**XP_003482893.1 – malignant T-cell-amplified sequence 1 in Sus scrofa**

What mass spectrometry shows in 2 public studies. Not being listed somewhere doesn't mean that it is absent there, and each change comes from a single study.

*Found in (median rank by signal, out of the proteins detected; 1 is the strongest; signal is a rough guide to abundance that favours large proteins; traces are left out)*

- skeletal muscle — no. 1200 of 2100 (1 study)
- skeletal muscle (thigh) — no. 1100 of 1700 (1 study)
- muscle satellite cells — no. 1400 of 2700 (1 study)